**Mitochondrial ribosomal protein L39 (MRPL39) in Chlorocebus sabaeus**

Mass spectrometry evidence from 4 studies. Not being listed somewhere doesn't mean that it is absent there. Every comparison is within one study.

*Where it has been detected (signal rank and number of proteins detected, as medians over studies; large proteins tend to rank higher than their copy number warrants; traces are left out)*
* Vero E6 cells | #600 of 5100 (2 studies, 330 to 880)
* COS-7 cells | #920 of 7900 (1 study)
* Vero E6 cells (Chlorocebus sabaeus with Severe acute respiratory syndrome coronavirus 2) | #810 of 4400 (3 studies, 470 to 1400)